**110681137 – Tr-type G domain-containing protein, Aedes aegypti**

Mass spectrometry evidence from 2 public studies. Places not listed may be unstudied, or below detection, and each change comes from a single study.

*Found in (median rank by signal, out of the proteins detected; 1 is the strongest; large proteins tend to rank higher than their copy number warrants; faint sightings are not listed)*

Aag-2 cells (Aedes aegypti with Chikungunya virus) | no. 670 of 1300 (1 study)
Aag-2 cells | no. 890 of 1400 (1 study)
testis (Aedes aegypti with Wolbachia pipientis) | no. 1500 of 2400 (1 study)